ACTN3, Alpha-actinin-3 in Homo sapiens

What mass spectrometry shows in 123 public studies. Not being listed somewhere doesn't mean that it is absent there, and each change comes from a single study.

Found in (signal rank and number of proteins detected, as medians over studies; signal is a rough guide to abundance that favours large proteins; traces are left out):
- type 2 skeletal muscle fibers — no. 46 of 1900 (1 study)
- muscle-tendon tissue — no. 130 of 3000 (1 study)
- heart — no. 120 of 2000 (3 studies, 87 to 320)
- skeletal muscle — no. 120 of 2100 (17 studies, middle half 61 to 170)
- skeletal muscle fibers — no. 120 of 2200 (7 studies, 32 to 210)
- left ventricle myocardium — no. 160 of 2800 (1 study)
- endometrium — no. 220 of 4000 (1 study)
- SiHa cells — no. 140 of 1400 (1 study)
- placenta — no. 190 of 2500 (1 study)
- adrenal gland — no. 230 of 3600 (1 study)
- anus — no. 240 of 2600 (1 study)
- soleus muscle — no. 330 of 4700 (2 studies, 180 to 480)
- testis — no. 220 of 2000 (1 study)
- tonsil — no. 250 of 2200 (1 study)
- iPSC-derived cardiomyocytes — no. 460 of 6500 (3 studies, 340 to 2600)
- seminal vesicle — no. 250 of 1800 (1 study)
- prostate — no. 240 of 1600 (2 studies, 170 to 310)
- melanoma — no. 430 of 4800 (1 study)
- chorionic villi — no. 250 of 1500 (1 study)
- type 1 skeletal muscle fibers — no. 290 of 1900 (1 study)
- decidua — no. 300 of 1900 (1 study)
- ovary — no. 340 of 2300 (1 study)
- NCI-H292 cells — no. 580 of 6000 (1 study)
- appendix — no. 340 of 2000 (1 study)
- vertebra — no. 580 of 5700 (1 study)
- temporal lobe — no. 520 of 3800 (1 study)
- peritoneum — no. 160 of 320 (1 study)
- AGS cells — no. 730 of 5300 (3 studies, 560 to 2100)
- thyroid — no. 470 of 2000 (2 studies, 470 to 480)
- parietal cortex — no. 650 of 3700 (1 study)
- pelvis — no. 790 of 5400 (1 study)
- occipital cortex — no. 710 of 3800 (1 study)
- C-33 A cells — no. 440 of 1400 (1 study)
- urinary bladder — no. 560 of 1600 (1 study)
- skull — no. 1000 of 5100 (1 study)
- MO3.13 cells — no. 620 of 1700 (2 studies, 160 to 1100)
- cancer cell lines — no. 1300 of 7300 (1 study)
- BE(2)-C cells — no. 1500 of 7400 (1 study)
- OECM-1 cells — no. 1400 of 6700 (1 study)
- MCF7-TR cells — no. 640 of 1300 (1 study)
- kidney tubular epithelial cells — no. 1800 of 9200 (1 study)
- astrocytes — no. 1500 of 5600 (1 study)
- NP/inner annulus fibrosus — no. 640 of 990 (1 study)
- medulla oblongata — no. 1100 of 2900 (1 study)
- A2780 cells — no. 1700 of 6100 (4 studies, 1200 to 3800)
- OV231 cells — no. 1800 of 7200 (1 study)
- astrocytes (Homo sapiens with Severe acute respiratory syndrome coronavirus 2) — no. 1800 of 5600 (1 study)
- monocyte-derived macrophages — no. 2000 of 6300 (2 studies, 520 to 3400)
- left atrial appendage — no. 1200 of 2200 (1 study)
- pelvis bone marrow — no. 1900 of 5500 (1 study)
- cardiac microtissues — no. 1400 of 2800 (1 study)
- blood neutrophils — no. 1800 of 4400 (2 studies, 670 to 2900)
- heart left ventricle — no. 1700 of 4000 (2 studies, 810 to 2600)
- colon mucosa — no. 1900 of 4900 (1 study)
- OVCAR-3 cells — no. 2400 of 7300 (1 study)
- astrocytes (Homo sapiens with Human immunodeficiency virus 1 with Severe acute respiratory syndrome coronavirus 2) — no. 2100 of 5600 (1 study)
- PANC-1 cells — no. 1800 of 4100 (2 studies, 110 to 3500)
- left ventricle — no. 2100 of 5000 (3 studies, 420 to 2900)
- skull bone marrow — no. 2000 of 4300 (1 study)
- right atrium — no. 2300 of 5300 (1 study)
- Ewing sarcoma xenograft tumors (Homo sapiens with Mus musculus) — no. 2400 of 5600 (1 study)
- vertebra bone marrow — no. 2400 of 5400 (1 study)
- SEM cells — no. 2900 of 8100 (1 study)
- midbrain organoids — no. 2700 of 6300 (1 study)
- left atrium — no. 2500 of 5300 (1 study)
- Huh1 cells — no. 2700 of 5900 (2 studies, 1200 to 4200)
- germinal vesicle oocytes — no. 2800 of 6000 (1 study)
- liver — no. 2700 of 5700 (4 studies, 690 to 4600)
- SCC-25 cells — no. 2200 of 3300 (1 study)
- interventricular septum — no. 2800 of 5400 (1 study)
- SH-SY5Y cells — no. 3900 of 8400 (2 studies, 1300 to 6400)
- Huh7 xenograft tumor (Homo sapiens with Mus musculus) — no. 2800 of 4400 (1 study)
- iPSC-derived microglia — no. 3500 of 6500 (1 study)
- occipital artery — no. 2800 of 4200 (1 study)
- RC-K8 cells — no. 3900 of 7800 (1 study)
- HT-1080 cells — no. 4500 of 8900 (1 study)
- perirhinal cortex — no. 3400 of 4900 (1 study)
- OV81.2 cells — no. 4100 of 7200 (1 study)
- blastocyst — no. 3800 of 5800 (1 study)
- PEO1 cells — no. 4000 of 6300 (1 study)
- UM-UC-3 cells — no. 3600 of 5200 (1 study)
- U1 cells (Homo sapiens with Human immunodeficiency virus 1) — no. 4200 of 6400 (1 study)
- embryoid bodies — no. 5000 of 9000 (1 study)
- induced pluripotent stem cells — no. 4700 of 7700 (5 studies, 1600 to 5200)
- cancer-associated fibroblasts — no. 4300 of 6400 (1 study)
- A549 cells — no. 5200 of 7900 (3 studies, 380 to 5400)
- foreskin fibroblasts — no. 5700 of 9000 (1 study)
- embryonic stem cells — no. 6000 of 9300 (2 studies, 5300 to 6600)

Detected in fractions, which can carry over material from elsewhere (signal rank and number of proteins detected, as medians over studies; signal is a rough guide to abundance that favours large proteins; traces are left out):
- MRC-5 cells, membranes — no. 59 of 870 (1 study)
- skeletal muscle, mitochondria-enriched fraction — no. 84 of 1100 (1 study)
- A549 cells, late endosomes (Homo sapiens with Influenza A virus) — no. 600 of 7200 (1 study)
- liver, RIPA-insoluble fraction — no. 280 of 1600 (1 study)
- Man-13 embryonic stem cells, culture medium — no. 370 of 2300 (1 study)
- NCCIT cells, membranes — no. 650 of 3400 (1 study)

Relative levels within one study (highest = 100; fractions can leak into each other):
- HCC1143 cells 100, BT-20 cells 88, HCC38 cells 64, MDA-MB-157 cells 53, down to T47D cells 36
- HLE cells 100, HuH-1 cells 92, SNU-182 cells 68, PLC/PRF/5 cells 62, down to Huh7 cells 1
- HLE cells 100, HuH-1 cells 92, SNU-182 cells 68, PLC/PRF/5 cells 62, down to PH5CM-LTb1 cells 1

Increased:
- IFN-beta deltaS13 10x vs mock [human A549 lung epithelial cells carrying an ISG15-promoter Renilla reporter (AIR cells)]: 1.9x (n=3)
- testosterone, follistatin and myokine cocktail combined vs untreated [human embryonic stem cell-derived skeletal muscle myotubes (GENEA016 line) differentiated in culture]: 8x (n=3)
- follistatin vs untreated [human embryonic stem cell-derived skeletal muscle myotubes (GENEA016 line) differentiated in culture]: 8x (n=3)
- day 1 vs day 0 of neuronal differentiation [H9 human embryonic stem cells differentiating into induced neurons by NGN2 induction]: 4.5x (n=2)
- day 2 vs day 0 of neuronal differentiation [H9 human embryonic stem cells differentiating into induced neurons by NGN2 induction]: 11x (n=2)
- day 4 vs day 0 of neuronal differentiation [H9 human embryonic stem cells differentiating into induced neurons by NGN2 induction]: 9x (n=2)
- day 6 vs day 0 of neuronal differentiation [H9 human embryonic stem cells differentiating into induced neurons by NGN2 induction]: 9.6x (n=2); this study has 4 more such comparisons
- day 17 of differentiation vs day 0 [human induced pluripotent stem cells differentiated into keratinocytes in culture]: 11x (n=5)
- day 3 of neuronal differentiation vs undifferentiated iPSCs [human KOLF2.1J iPSCs differentiated into neurons in culture]: 5.4x (n=5)
- erdafitinib-resistant vs parental [human JMSU1 bladder cancer cells]: 2.2x (n=3)
- day 10 vs day 1 of differentiation, with IGF1 [primary human myotubes differentiated in culture from skeletal muscle myoblasts in serum-free medium]: quantified only in +IGF1 day 10 (n=4)
- Sertoli cell only syndrome vs obstructive azoospermia with normal spermatogenesis [formalin-fixed paraffin-embedded testis biopsies from men with azoospermia]: 1.8x (n=9)

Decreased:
- SARS-CoV-2 infection vs mock [primary human brain astrocytes cultured from healthy cortical tissue]: 1.4x (n=3)
- HIV-1 and SARS-CoV-2 co-infection vs mock [primary human brain astrocytes cultured from healthy cortical tissue]: 1.7x (n=3)
- cortical organoids (IDMA medium) vs undifferentiated iPSCs [10-week cortical organoids differentiated from human induced pluripotent stem cells vs human induced pluripotent stem cells (UCLiOO017-A-1 line)]: quantified only in iPSC (n=3)
- RSL3 vs vehicle (DMSO) [human HT-1080 fibrosarcoma cells]: 1.5x (n=3)
- iPSC 201B7 vs parental dermal fibroblasts [human induced pluripotent stem cells 201B7 vs human dermal fibroblasts HDF1388 in culture]: quantified only in Fibroblasts (n=3)
- day 14 of neuronal differentiation vs undifferentiated iPSCs [human KOLF2.1J iPSCs differentiated into neurons in culture]: 6.5x (n=5)
- ATP6V1E1 knockdown vs non-targeting control [lysosomes isolated by Lyso-IP from human K562 CRISPRi cells (total lysosomal extract)]: 3.1x (n=3)
- severe alcohol-related hepatitis vs alcohol-related cirrhosis [RIPA-insoluble protein fraction of human liver tissue]: 1.5x (n=11)

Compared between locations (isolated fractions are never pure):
- late vs early endosomes, infected without amphotericin B [Homo sapiens A549 cells]: 4.8x higher (n=3)
- blood vessels vs alveoli [laser-microdissected formalin-fixed paraffin-embedded lung sections from people with idiopathic pulmonary fibrosis]: 2.8x higher (n=3)
- nucleus vs whole cell input [human neural stem cells]: 1.9x higher (n=4)
- nucleus vs cytosol [human neural stem cells]: 3.1x higher (n=4)
- type II vs type I fibers, before training [Homo sapiens skeletal muscle]: 6x higher (n=12)
- type II vs type I fibers, before training [Homo sapiens skeletal muscle]: 5.8x higher (n=12)
- skull vs vertebra [Homo sapiens]: 1.7x lower (n=15)
- type 2 vs type 1 fibres, before training [Homo sapiens]: 8.7x higher (n=4)